## Lipids of whole adult Haemonchus contortus worms, positive ion mode (rows 1–285 of 570)

Adult Haemonchus contortus, a blood-feeding parasitic nematode of sheep, were collected from infected lambs, and total lipids were extracted from whole worms. Extracts were analysed by reversed-phase liquid chromatography and tandem mass spectrometry in positive ion mode. This mode favours choline-containing phospholipids, glycerolipids and sphingomyelins, so the ranking mixes true abundance with ionisation efficiency.

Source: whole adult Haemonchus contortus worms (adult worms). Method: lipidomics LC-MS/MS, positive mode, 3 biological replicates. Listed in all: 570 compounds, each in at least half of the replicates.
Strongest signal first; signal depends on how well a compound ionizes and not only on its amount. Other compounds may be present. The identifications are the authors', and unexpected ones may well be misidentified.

PC 18:1_18:1; PC 18:0_18:1; PC 38:5; PC 38:6; TG 18:1_18:1_18:1; TG 18:0_18:1_18:1; PC 20:4_20:4; TG 18:1_18:1_18:2; TG 16:0_18:0_18:2; PC 18:2_18:2; PC 16:0_18:1; TG 16:0_18:1_18:2; PC 36:4; TG 18:1_18:2_18:2; PC 18:0_20:4; PE P-18:0_18:1; TG 16:0_16:0_20:4; TG 16:0_18:0_18:1; LPE O-18:1; LPC 18:0; LPC 18:1; TG 18:0_18:0_18:1; PC 16:0_18:2; PC 18:3_20:4; TG 18:0_18:2_20:5.
TG 18:1_18:2_20:5; PC 18:1_18:2; TG 18:1_18:2_18:3; TG 18:1_18:1_20:4; PE 18:0_18:1; TG 16:0_16:1_18:1; PC O-38:4; PC 18:2_18:3; TG 15:0_18:1_18:1; TG 15:0_17:0_18:1; TG 18:1_18:1_22:6; TG 16:0_18:2_20:4; TG 16:0_16:0_20:5; TG 17:0_18:1_18:1; TG 18:1_18:2_22:6; TG 16:0_18:1_20:4; TG 17:0_18:1_18:2; PE 18:0_20:4; TG 18:0_18:1_20:4; TG 15:0_18:1_18:2; TG 18:2_18:2_22:6; TG 16:0_18:2_20:5; TG 18:1_18:1_18:1;O; PE 36:2; TG 16:0_17:0_18:1.
PE O-18:0_18:1; TG 16:0_20:4_20:5; PE P-18:0_20:1; DG 18:1_18:1; PC 38:4; LPE 18:0; PE P-18:0_18:2; LPE O-18:0; PC 20:4_22:6; TG 18:1_18:1_20:2; LPC 18:2; TG 18:1_18:2_20:2; TG 17:1_18:1_18:2; TG 18:0_18:1_22:6; PE P-18:0_20:2; TG 14:0_18:1_18:2; TG 18:1_18:2_22:5; TG 18:2_18:2_18:3; TG 15:0_16:0_18:2; TG 17:0_18:0_18:1; PC 18:0_22:5; PC 34:3; TG 18:1_18:1_22:5; TG 18:0_18:1_20:2; Cer 17:1;O2/24:0;O.
SM 41:1;O3; PC 35:2; PC O-38:3; TG 18:1_18:2_18:1;1O; PC 17:0_18:2; TG 15:0_18:2_18:2; TG 15:0_16:0_18:1; DG 18:0_18:1; LPE O-18:2; DG 18:0_20:4; TG 18:0_18:1_22:5; TG 18:0_20:0_18:2; TG 16:1_18:1_18:1;1O; TG 16:0_18:1_18:1;O; PC 34:0; PE 36:3; TG 18:2_18:3_22:6; PE P-18:0_16:0; PE P-18:0_15:0; LPC 20:2; PE 38:5; SM 39:0;2O; TG 18:0_18:1_18:1;O; TG 17:1_18:2_18:3; TG 17:0_18:2_18:3.
TG 20:3_20:3_20:4; Cer 17:1;O2/26:0;O; PC 17:0_20:4; SM 43:1;O3; TG 14:0_18:1_18:3; TG O-18:1_18:0_18:1; TG 18:1_20:4_22:6; TG 18:2_20:4_22:6; TG 16:0_17:0_20:5; PC 17:0_18:3; PE P-18:1_16:0; LPE 18:1; PE O-18:0_15:0; TG 18:2_20:4_22:5; TG 18:1_18:1_18:0;1O; TG 16:1_18:2_18:3; TG O-18:1_16:0_18:1; TG 18:1_18:1_19:1; PC 15:0_18:3; TG 15:0_15:0_18:2; TG 14:0_16:0_18:2; TG 16:0_18:2_18:0;O; TG 17:0_18:1_20:5; TG 14:0_16:0_18:1; PC O-36:1.
PC 18:3_18:3; PS 18:0_18:1; TG 15:0_17:0_18:0; PE 18:0_20:3; TG 15:0_16:0_18:3; PC 18:3_20:5; TG 15:0_18:2_18:3; PE 36:4; TG 16:0_18:3_20:5; TG 15:0_18:1_22:6; PC O-38:5; PE O-18:0_16:0; PE P-18:0_17:0; PE 36:1; TG 18:0_20:0_18:1; PI 38:4; SM 17:1;O2/24:0; LPC 17:0; TG 18:3_18:3_20:4; TG 17:0_18:2_20:2; PC 16:0_18:4; TG 16:0_18:1_18:0;1O; TG 18:0_18:1_19:1; TG 17:0_18:1_20:4; SM 38:1;O3.
TG O-18:0_18:1_20:2; TG 15:0_16:0_17:0; SM 17:0;O2/23:0; TG 18:0_18:1_18:0;O; PC 37:3; PC 18:0_18:0; TG O-18:0_16:0_18:1; PC 44:11; TG O-18:1_16:0_18:2; TG O-18:1_18:1_18:1; TG 15:0_18:2_22:6; TG 22:0_18:1_18:1; TG 16:0_18:0_18:0; TG O-18:1_18:0_18:2; TG 15:0_18:2_20:5; PC 16:0_16:0; PC O-38:2; PC O-34:1; PE 38:2; DG 18:1_18:2; Cer 17:0;O3/24:0;O; TG 15:0_16:0_18:0; SM 41:0;O2; SM 40:1;3O; SM 39:1;3O.
PC O-36:5; PC 40:5; TG 20:4_20:4_20:5; DG 18:0_20:3; CL 36:4_36:4; PE 20:0_18:1; LPC 22:6; PC 17:0_20:5; PE O-38:1; TG 22:0_18:1_18:2; PE 16:0_18:1; PE P-18:0_20:4; TG 12:0_18:1_18:2; TG 16:0_17:0_18:0; DG 18:1_20:4; PE P-18:0_18:0; PE P-18:0_20:3; Cer 17:0;O2/24:0;O; TG O-18:0_18:1_18:3; TG 18:1_20:2_22:6; PC 20:2_22:6; PC 20:3_22:5; PC 22:6_22:6; PC O-32:0; LPE O-16:0.
SM 43:0;O3; PC 20:5_22:6; TG 18:0_19:0_18:1; PC O-33:0; DG 16:0_18:1; TG 18:1_20:2_22:5; LPE 18:2; TG O-18:1_16:0_16:0; TG 18:0_22:0_18:1; TG 17:0_18:2_22:6; Cer 17:0;3O/26:0;(2OH); TG 18:3_18:3_22:6; LPE O-16:1; SM 34:1;O2; TG 14:0_15:0_18:2; TG 18:1_22:5_22:6; TG 14:0_15:0_18:1; TG 18:1_22:6_22:6; PE P-18:0_18:3; CoQ9; PC 17:0_22:5; PE 38:6; SM 42:1;3O; PC O-32:1; PE O-33:1.
TG 18:2_20:4_18:1;O; TG 20:4_20:4_22:6; TG 17:0_18:1_22:5; PC O-39:3; CL 36:3_36:4; Cer 17:1;O2/25:0;O; PE O-36:3; TG 15:0_16:0_16:0; LPC 20:0; PC 31:0; TG 18:0_20:0_20:4; PE 17:0_18:1; PE P-18:1_18:2; TG 17:0_18:1_22:6; TG 18:0_20:4_22:6; TG O-18:0_18:0_18:1; PS 18:0_18:2; HexCer 19:1;O2/24:0;O; Cer 17:1;O2/22:0;O; TG 18:0_18:0_22:6; SM 18:0;O2/25:0; SM 41:0;O3; TG 18:1_20:3_22:5; PC O-36:3; TG 18:2_22:5_22:6.
PE 16:0_18:2; TG 18:0_18:1_24:1; DG 18:0_20:2; PC 20:5_20:5; TG 16:1_18:3_18:3; SM 17:1;O2/23:0; TG 17:0_18:2_22:5; DG 18:2_20:2; TG O-18:1_16:0_17:0; TG O-18:1_18:1_20:2; PE P-16:0_16:0; TG 15:0_18:1_18:1;O; TG 17:1_18:2_22:6; TG O-18:1_18:1_20:4; TG 17:0_18:2_18:1;1O; TG O-18:0_18:1_20:1; DG 16:0_20:4; Cer 17:1;O2/24:0; PC 35:1; DG 18:0_20:5; TG 18:2_22:6_18:1;O; TG 24:0_18:1_18:2; PC O-34:0; PE P-18:0_17:1; TG 16:0_16:0_18:1;O.
DG 18:2_20:4; TG 15:0_18:2_18:1;O; PC O-34:2; SM 44:1;O2; TG 18:2_20:5_18:1;O; Cer 18:1;O2/22:0;O; Cer 17:1;O2/26:1; TG 15:0_15:0_16:0; TG 17:0_22:0_18:2; TG 16:0_18:0_20:0.

Phosphatidylcholines and triacylglycerols dominate the top of the list, consistent with membranes plus stored neutral lipid in a whole animal. Many of these species carry 20:4, 20:5 or 22:6 chains. Some lower-ranked identifications given only as summed compositions, or with unusual very-long chains, are uncertain.